Title: Oryctolagus cuniculus ATP5F1B, ATP synthase subunit beta

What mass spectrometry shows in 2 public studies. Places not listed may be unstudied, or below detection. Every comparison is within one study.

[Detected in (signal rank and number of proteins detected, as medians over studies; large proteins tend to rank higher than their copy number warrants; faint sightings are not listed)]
heart left ventricle [no. 9 of 4300 (1 study)]
liver [no. 120 of 1100 (1 study)]
liver (Oryctolagus cuniculus with Rabbit haemorrhagic disease virus) [no. 140 of 1200 (1 study)]